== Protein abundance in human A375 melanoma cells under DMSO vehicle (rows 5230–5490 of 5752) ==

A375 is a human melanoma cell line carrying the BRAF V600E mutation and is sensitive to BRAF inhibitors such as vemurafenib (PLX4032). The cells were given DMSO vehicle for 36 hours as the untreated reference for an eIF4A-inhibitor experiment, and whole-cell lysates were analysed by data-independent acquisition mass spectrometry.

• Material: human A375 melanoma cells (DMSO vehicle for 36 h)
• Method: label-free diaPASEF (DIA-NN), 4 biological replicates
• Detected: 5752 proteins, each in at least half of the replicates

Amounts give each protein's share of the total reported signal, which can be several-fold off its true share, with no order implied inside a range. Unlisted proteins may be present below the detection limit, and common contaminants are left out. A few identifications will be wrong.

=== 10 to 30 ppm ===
Symbol,Accession,Name
ADAM15,Q13444,Disintegrin and metalloproteinase domain-containing protein 15
AFAP1L2,Q8N4X5,Actin filament-associated protein 1-like 2
AFDN,P55196,Afadin
AKAP10,O43572,"A-kinase anchor protein 10, mitochondrial"
AKR1C3,P42330,Aldo-keto reductase family 1 member C3
ANKMY2,Q8IV38,Ankyrin repeat and MYND domain-containing protein 2
ANO6,Q4KMQ2,Anoctamin-6
AP5B1,Q2VPB7,AP-5 complex subunit beta-1
APTX,Q7Z2E3,Aprataxin
ARG2,P78540,"Arginase-2, mitochondrial"
ARL14EP,Q8N8R7,ARL14 effector protein
ARNT,P27540,Aryl hydrocarbon receptor nuclear translocator
ASMTL,O95671,Probable bifunctional dTTP/UTP pyrophosphatase/methyltransferase protein
ATF7,P17544,Cyclic AMP-dependent transcription factor ATF-7
ATG2A,Q2TAZ0,Autophagy-related protein 2 homolog A
ATG5,Q9H1Y0,Autophagy protein 5
ATP11B,Q9Y2G3,Phospholipid-transporting ATPase IF
ATP11C,Q8NB49,Phospholipid-transporting ATPase IG
BCL9L,Q86UU0,B-cell CLL/lymphoma 9-like protein
BDH1,Q02338,"D-beta-hydroxybutyrate dehydrogenase, mitochondrial"
BICD1,Q96G01,Protein bicaudal D homolog 1
BICRA,Q9NZM4,BRD4-interacting chromatin-remodeling complex-associated protein
BLM,P54132,RecQ-like DNA helicase BLM
BORCS6,Q96GS4,BLOC-1-related complex subunit 6
BRD9,Q9H8M2,Bromodomain-containing protein 9
C1GALT1C1,Q96EU7,C1GALT1-specific chaperone 1
C2orf49,Q9BVC5,Ashwin
C3orf38,Q5JPI3,Uncharacterized protein C3orf38
C7orf25,Q9BPX7,UPF0415 protein C7orf25
CARMIL1,Q5VZK9,F-actin-uncapping protein LRRC16A
CARMIL2,Q6F5E8,"Capping protein, Arp2/3 and myosin-I linker protein 2"
CASC3,O15234,Protein CASC3
CASKIN2,Q8WXE0,Caskin-2
CASP2,P42575,Caspase-2
CBX2,Q14781,Chromobox protein homolog 2
CCNC,P24863,Cyclin-C
CCNY,Q8ND76,Cyclin-Y
CD320,Q9NPF0,CD320 antigen
CDC25C,P30307,M-phase inducer phosphatase 3
CENPC,Q03188,Centromere protein C
CEP350,Q5VT06,Centrosome-associated protein 350
CHAC2,Q8WUX2,Glutathione-specific gamma-glutamylcyclotransferase 2
CHCHD5,Q9BSY4,Coiled-coil-helix-coiled-coil-helix domain-containing protein 5
CHEK2,O96017,Serine/threonine-protein kinase Chk2
CIB1,Q99828,Calcium and integrin-binding protein 1
CIZ1,Q9ULV3,Cip1-interacting zinc finger protein
CKAP2L,Q8IYA6,Cytoskeleton-associated protein 2-like
CLCN3,P51790,H(+)/Cl(-) exchange transporter 3
CLIP2,Q9UDT6,CAP-Gly domain-containing linker protein 2
CLN6,Q9NWW5,Ceroid-lipofuscinosis neuronal protein 6
CMC1,Q7Z7K0,COX assembly mitochondrial protein homolog
COL9A3,Q14050,Collagen alpha-3(IX) chain
CUEDC1,Q9NWM3,CUE domain-containing protein 1
CUEDC2,Q9H467,CUE domain-containing protein 2
DCAF16,Q9NXF7,DDB1- and CUL4-associated factor 16
DECR2,Q9NUI1,"Peroxisomal 2,4-dienoyl-CoA reductase [(3E)-enoyl-CoA-producing]"
DHX32,Q7L7V1,Putative pre-mRNA-splicing factor ATP-dependent RNA helicase DHX32
DIAPH2,O60879,Protein diaphanous homolog 2
DIPK2A,Q8NDZ4,Divergent protein kinase domain 2A
DOCK6,Q96HP0,Dedicator of cytokinesis protein 6
DSP,P15924,Desmoplakin
EBF3,Q9H4W6,Transcription factor COE3
ECT2,Q9H8V3,Protein ECT2
ELF1,P32519,ETS-related transcription factor Elf-1
ESS2,Q96DF8,Splicing factor ESS-2 homolog
EXD2,Q9NVH0,Exonuclease 3'-5' domain-containing protein 2
EXOC6,Q8TAG9,Exocyst complex component 6
EXOC6B,Q9Y2D4,Exocyst complex component 6B
FAM118A,Q9NWS6,Protein FAM118A
FAM120C,Q9NX05,Constitutive coactivator of PPAR-gamma-like protein 2
FBRS,J3KNZ9,Fibrosin
FCHO2,Q0JRZ9,F-BAR domain only protein 2
FKRP,Q9H9S5,Ribitol 5-phosphate transferase FKRP
FMN1,Q68DA7,Formin-1
GALNT14,Q96FL9,Polypeptide N-acetylgalactosaminyltransferase 14
GAN,Q9H2C0,Gigaxonin
GAS7,O60861,Growth arrest-specific protein 7
GATB,O75879,"Glutamyl-tRNA(Gln) amidotransferase subunit B, mitochondrial"
GDAP2,Q9NXN4,Ganglioside-induced differentiation-associated protein 2
GGNBP2,Q9H3C7,Gametogenetin-binding protein 2
GIGYF1,O75420,GRB10-interacting GYF protein 1
GMEB2,Q9UKD1,Glucocorticoid modulatory element-binding protein 2
GPCPD1,Q9NPB8,Glycerophosphocholine phosphodiesterase GPCPD1
GSTCD,Q8NEC7,Glutathione S-transferase C-terminal domain-containing protein
GTPBP6,O43824,Putative GTP-binding protein 6
HASPIN,Q8TF76,Serine/threonine-protein kinase haspin
HAUS1,Q96CS2,HAUS augmin-like complex subunit 1
HDAC7,H0YH91,Histone deacetylase 7
HLA-DQA1,P01909,"HLA class II histocompatibility antigen, DQ alpha 1 chain"
HSPA12A,O43301,Heat shock 70 kDa protein 12A
IBTK,Q9P2D0,Inhibitor of Bruton tyrosine kinase
ID1,P41134,DNA-binding protein inhibitor ID-1
IFT20,Q8IY31,Intraflagellar transport protein 20 homolog
IGFBP2,P18065,Insulin-like growth factor-binding protein 2
IGSF8,Q969P0,Immunoglobulin superfamily member 8
IQGAP2,Q13576,Ras GTPase-activating-like protein IQGAP2
ITPR1,Q14643,"Inositol 1,4,5-trisphosphate-gated calcium channel ITPR1"
ITSN1,Q15811,Intersectin-1
JADE1,Q6IE81,Protein Jade-1
JUP,P14923,Junction plakoglobin
KAT2A,Q92830,Histone acetyltransferase KAT2A
KDM1B,Q8NB78,Lysine-specific histone demethylase 2
KDM3A,Q9Y4C1,Lysine-specific demethylase 3A
KDM5A,P29375,Lysine-specific demethylase 5A
KDM5B,Q9UGL1,Lysine-specific demethylase 5B
KHDC4,Q7Z7F0,KH homology domain-containing protein 4
KHNYN,O15037,Protein KHNYN
KLHL11,Q9NVR0,Kelch-like protein 11
KXD1,Q9BQD3,KxDL motif-containing protein 1
LAGE3,Q14657,EKC/KEOPS complex subunit LAGE3
LATS1,O95835,Serine/threonine-protein kinase LATS1
LIN9,Q5TKA1,Protein lin-9 homolog
LPXN,O60711,Leupaxin
LRRC8D,Q7L1W4,Volume-regulated anion channel subunit LRRC8D
LTO1,Q8WV07,Protein LTO1 homolog
MAP1A,P78559,Microtubule-associated protein 1A
MAP2K7,O14733,Dual specificity mitogen-activated protein kinase kinase 7
MAP3K2,Q9Y2U5,Mitogen-activated protein kinase kinase kinase 2
MAP3K20,Q9NYL2,Mitogen-activated protein kinase kinase kinase 20
MASTL,Q96GX5,Serine/threonine-protein kinase greatwall
MED29,Q9NX70,Mediator of RNA polymerase II transcription subunit 29
MED6,O75586,Mediator of RNA polymerase II transcription subunit 6
MGAT1,P26572,"Alpha-1,3-mannosyl-glycoprotein 2-beta-N-acetylglucosaminyltransferase"
MGAT2,Q10469,"Alpha-1,6-mannosyl-glycoprotein 2-beta-N-acetylglucosaminyltransferase"
MICAL1,Q8TDZ2,[F-actin]-monooxygenase MICAL1
MID1,O15344,E3 ubiquitin-protein ligase Midline-1
MIF4GD,A9UHW6,MIF4G domain-containing protein
MMS22L,Q6ZRQ5,Protein MMS22-like
MPZL1,O95297,Myelin protein zero-like protein 1
MSANTD2,Q6P1R3,Myb/SANT-like DNA-binding domain-containing protein 2
MTMR10,Q9NXD2,Myotubularin-related protein 10
NAGA,P17050,Alpha-N-acetylgalactosaminidase
NAT14,Q8WUY8,Probable N-acetyltransferase 14
NAV1,Q8NEY1,Neuron navigator 1
NCOA6,Q14686,Nuclear receptor coactivator 6
NFATC2,Q13469,"Nuclear factor of activated T-cells, cytoplasmic 2"
NGFR,P08138,Tumor necrosis factor receptor superfamily member 16
NLGN4X/NLGN4Y/NLGN2,Q8N0W4,"Neuroligin-4, X-linked"
NLRX1,Q86UT6,NLR family member X1
NME6,O75414,Nucleoside diphosphate kinase 6
NOS1AP,O75052,Carboxyl-terminal PDZ ligand of neuronal nitric oxide synthase protein
NPAT,Q14207,Protein NPAT
NRP2,O60462,Neuropilin-2
OGFOD3,Q6PK18,2-oxoglutarate and iron-dependent oxygenase domain-containing protein 3
OSBPL1A,Q9BXW6,Oxysterol-binding protein-related protein 1
OSGEPL1,Q9H4B0,"tRNA N6-adenosine threonylcarbamoyltransferase, mitochondrial"
OSTM1,Q86WC4,Osteopetrosis-associated transmembrane protein 1
PARP10,Q53GL7,Protein mono-ADP-ribosyltransferase PARP10
PARP14,Q460N5,Protein mono-ADP-ribosyltransferase PARP14
PARP2,Q9UGN5,Poly [ADP-ribose] polymerase 2
PCDH1,Q08174,Protocadherin-1
PIEZO1,Q92508,Piezo-type mechanosensitive ion channel component 1
PIGO,Q8TEQ8,"GPI ethanolamine phosphate transferase 3, catalytic subunit"
PISD,Q9UG56,"Phosphatidylserine decarboxylase proenzyme, mitochondrial"
POLE4,Q9NR33,DNA polymerase epsilon subunit 4
POLL,Q5JQP7,DNA polymerase lambda
POMGNT1,Q8WZA1,"Protein O-linked-mannose beta-1,2-N-acetylglucosaminyltransferase 1"
PPP1R21,Q6ZMI0,Protein phosphatase 1 regulatory subunit 21
PRELID3B,Q9Y3B1,PRELI domain containing protein 3B
PRKAB2,O43741,5'-AMP-activated protein kinase subunit beta-2
PRPF18,Q99633,Pre-mRNA-splicing factor 18
PRR14,Q9BWN1,Proline-rich protein 14
PTPRG,P23470,Receptor-type tyrosine-protein phosphatase gamma
PUS7L,Q9H0K6,Pseudouridylate synthase PUS7L
PYROXD1,Q8WU10,Pyridine nucleotide-disulfide oxidoreductase domain-containing protein 1
RAB20,Q9NX57,Ras-related protein Rab-20
RABGAP1L,A0A804HKD7,Rab GTPase-activating protein 1-like
RAD1,O60671,Cell cycle checkpoint protein RAD1
RAD54L2,Q9Y4B4,Helicase ARIP4
RALGPS2,Q86X27,Ras-specific guanine nucleotide-releasing factor RalGPS2
RAP2A,P10114,Ras-related protein Rap-2a
RAVER2,Q9HCJ3,Ribonucleoprotein PTB-binding 2
RBCK1,Q9BYM8,RanBP-type and C3HC4-type zinc finger-containing protein 1
RBL1,P28749,Retinoblastoma-like protein 1
RBM15B,Q8NDT2,Putative RNA-binding protein 15B
RC3H1,Q5TC82,Roquin-1
RECQL4,O94761,ATP-dependent DNA helicase Q4
RFXAP,O00287,Regulatory factor X-associated protein
RHPN2,Q8IUC4,Rhophilin-2
RILPL1,Q5EBL4,RILP-like protein 1
RLF,Q13129,Zinc finger protein Rlf
RMI1,Q9H9A7,RecQ-mediated genome instability protein 1
RNASEL,Q05823,2-5A-dependent ribonuclease
RNASET2,O00584,Ribonuclease T2
RNF169,Q8NCN4,E3 ubiquitin-protein ligase RNF169
RPS6KA5,O75582,Ribosomal protein S6 kinase alpha-5
RPS6KC1,Q96S38,Ribosomal protein S6 kinase delta-1
RSBN1,Q5VWQ0,Lysine-specific demethylase 9
RXRB,P28702,Retinoic acid receptor RXR-beta
SCYL3,Q8IZE3,Protein-associating with the carboxyl-terminal domain of ezrin
SDHAF2,Q9NX18,"Succinate dehydrogenase assembly factor 2, mitochondrial"
SDR39U1,Q9NRG7,Epimerase family protein SDR39U1
SELENOO,Q9BVL4,"Protein adenylyltransferase SelO, mitochondrial"
SERINC1,Q9NRX5,Serine incorporator 1
SHROOM1,Q2M3G4,Protein Shroom1
SIK3,Q9Y2K2,Serine/threonine-protein kinase SIK3
SKP2,Q13309,S-phase kinase-associated protein 2
SLC23A2,Q9UGH3,Solute carrier family 23 member 2
SLC25A26,Q70HW3,Mitochondrial S-adenosylmethionine carrier protein
SMCR8,Q8TEV9,Guanine nucleotide exchange protein SMCR8
SNX24,Q9Y343,Sorting nexin-24
SORT1,Q99523,Sortilin
SP2,Q02086,Transcription factor Sp2
SPAG1,Q07617,Sperm-associated antigen 1
SPDL1,Q96EA4,Protein Spindly
SPINDOC,Q9BUA3,Spindlin interactor and repressor of chromatin-binding protein
SPPL2A,Q8TCT8,Signal peptide peptidase-like 2A
SPRY1,O43609,Protein sprouty homolog 1
SRPX,P78539,Sushi repeat-containing protein SRPX
SUPT20H,Q8NEM7,Transcription factor SPT20 homolog
SURF2,Q15527,Surfeit locus protein 2
SYNE1,Q8NF91,Nesprin-1
TAF1A,Q15573,TATA box-binding protein-associated factor RNA polymerase I subunit A
TAF2,Q6P1X5,Transcription initiation factor TFIID subunit 2
TAF3,Q5VWG9,Transcription initiation factor TFIID subunit 3
TAOK3,Q9H2K8,Serine/threonine-protein kinase TAO3
TAPT1,Q6NXT6,Transmembrane anterior posterior transformation protein 1 homolog
TDRD3,Q9H7E2,Tudor domain-containing protein 3
TDRD7,Q8NHU6,Tudor domain-containing protein 7
TEFM,Q96QE5,"Transcription elongation factor, mitochondrial"
TFAP2B,Q92481,Transcription factor AP-2-beta
TFPT,P0C1Z6,TCF3 fusion partner
TIMP3,P35625,Metalloproteinase inhibitor 3
TK2,O00142,"Thymidine kinase 2, mitochondrial"
TLE4,Q04727,Transducin-like enhancer protein 4
TMOD2,Q9NZR1,Tropomodulin-2
TRHDE,Q9UKU6,Thyrotropin-releasing hormone-degrading ectoenzyme
TRIM11,Q96F44,E3 ubiquitin-protein ligase TRIM11
TRIM14,Q14142,Tripartite motif-containing protein 14
TRMT61B,Q9BVS5,"tRNA (adenine(58)-N(1))-methyltransferase, mitochondrial"
TRMU,O75648,Mitochondrial tRNA-specific 2-thiouridylase 1
TRPS1,Q9UHF7,Zinc finger transcription factor Trps1
TSC22D1,Q15714,TSC22 domain family protein 1
TTC17,Q96AE7,Tetratricopeptide repeat protein 17
TWNK,Q96RR1,Twinkle mtDNA helicase
ULK3,Q6PHR2,Serine/threonine-protein kinase ULK3
URGCP,Q8TCY9,Up-regulator of cell proliferation
USP38,Q8NB14,Ubiquitin carboxyl-terminal hydrolase 38
USP42,Q9H9J4,Ubiquitin carboxyl-terminal hydrolase 42
VAMP4,O75379,Vesicle-associated membrane protein 4
VPS37A,Q8NEZ2,Vacuolar protein sorting-associated protein 37A
VPS41,P49754,Vacuolar protein sorting-associated protein 41 homolog
WDR76,Q9H967,WD repeat-containing protein 76
WDR81,Q562E7,WD repeat-containing protein 81
WDR83,Q9BRX9,WD repeat domain-containing protein 83
XRCC3,O43542,DNA repair protein XRCC3
YAE1,Q9NRH1,Protein YAE1 homolog
YJU2B,P13994,Probable splicing factor YJU2B
YOD1,Q5VVQ6,Ubiquitin thioesterase OTU1
ZBTB21,Q9ULJ3,Zinc finger and BTB domain-containing protein 21
ZDHHC5,Q9C0B5,Palmitoyltransferase ZDHHC5
ZER1,Q7Z7L7,Protein zer-1 homolog
ZFTRAF1,P0DTL6,Zinc finger TRAF-type-containing protein 1
ZNF106,Q9H2Y7,Zinc finger protein 106
ZNF131,P52739,Zinc finger protein 131
ZNF280C,Q8ND82,Zinc finger protein 280C
ZNF318,Q5VUA4,Zinc finger protein 318
ZNF511,Q8NB15,Zinc finger protein 511
ZNF574,Q6ZN55,Zinc finger protein 574
ZNF768,Q9H5H4,Zinc finger protein 768
ZNFX1,Q9P2E3,NFX1-type zinc finger-containing protein 1